**Polar and small-molecule metabolites of wild-type Brassica napus hypocotyl explants at the start of culture**

Hypocotyls from 7-day-old seedlings of the rapeseed cultivar Westar were cut into segments about 7 mm long and placed on Murashige and Skoog medium without dexamethasone, then sampled at the start of culture. These wild-type explants are the untreated reference in a study where dexamethasone activates an Arabidopsis WIND1 transgene fused to the glucocorticoid receptor. WIND1 is a wound-induced AP2/ERF transcription factor that promotes callus formation and shoot regeneration. Metabolites were extracted in chloroform, methanol and water and measured by gas chromatography with electron-ionization time-of-flight mass spectrometry.

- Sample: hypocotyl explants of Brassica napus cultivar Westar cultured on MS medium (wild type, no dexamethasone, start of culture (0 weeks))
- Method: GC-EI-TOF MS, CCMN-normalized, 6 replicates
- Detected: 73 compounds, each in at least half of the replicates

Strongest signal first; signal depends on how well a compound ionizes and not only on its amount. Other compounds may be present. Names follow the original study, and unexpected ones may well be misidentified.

Rank	Compound	Found in
1	Pyroglutamic acid	6/6
2	Phosphoric acid	6/6
3	Glutamine	6/6
4	Putrescine	6/6
5	Glucose	6/6
6	Palmitic acid	6/6
7	Proline	6/6
8	Sucrose	6/6
9	Serine	6/6
10	myo-Inositol	6/6
11	Fructose	6/6
12	Lumichrome	6/6
13	Methionine	6/6
14	Malic acid	6/6
15	Glucuronic acid	6/6
16	Threonine	6/6
17	Alanine	6/6
18	Glycine	6/6
19	4-Aminobutyric acid	6/6
20	Lactic acid	6/6
21	Glucose 6-phosphate	6/6
22	Lysine	6/6
23	Mannose	6/6
24	Sinapic acid	6/6
25	Threonic acid	6/6
26	Aspartic acid	6/6
27	Citric acid	6/6
28	Valine	6/6
29	Galactinol	6/6
30	Thiazolidine-4-carboxylic acid	6/6
31	Tryptamine	6/6
32	Ornithine	6/6
33	Isoleucine	6/6
34	Glutamic acid	6/6
35	1,3-Diaminopropane	6/6
36	Phenylalanine	6/6
37	Tyrosine	6/6
38	Arabinose	6/6
39	S-Methylcysteine	6/6
40	3-Aminopiperidin-2-one	6/6
41	myo-Inositol 1-phosphate	6/6
42	Isocitric acid	6/6
43	Fumaric acid	6/6
44	Arginine	6/6
45	Shikimic acid	6/6
46	Spermidine	6/6
47	Cysteine	6/6
48	beta-Alanine	6/6
49	Histidine	6/6
50	Glyceric acid	6/6
51	Glycolic acid	6/6
52	Trehalose	6/6
53	2-Oxoglutaric acid	6/6
54	Aconitic acid	6/6
55	Phytol	6/6
56	Serotonin	6/6
57	Succinic acid	6/6
58	Pyruvic acid	6/6
59	Cystine	6/6
60	Isomaltose	6/6
61	Fructose 6-phosphate	6/6
62	Caffeic acid	6/6
63	Nicotianamine	6/6
64	Tryptophan	6/6
65	Sulfuric acid	6/6
66	2-Pyrrolidinone	6/6
67	Homoserine	5/6
68	Suberic acid	6/6
69	Saccharic acid	6/6
70	Maltose	6/6
71	Glutaric acid	6/6
72	Gluconic acid	6/6
73	Raffinose	6/6

Pyroglutamic acid leads the list, well above glutamic acid. Much of it probably forms from glutamine and glutamate when samples are derivatized for GC-MS, so it partly reflects those two amino acids. Glutamine, putrescine, proline, serine and the sugars glucose, sucrose and myo-inositol are also prominent, in line with tissue from seedlings grown on sucrose-containing medium.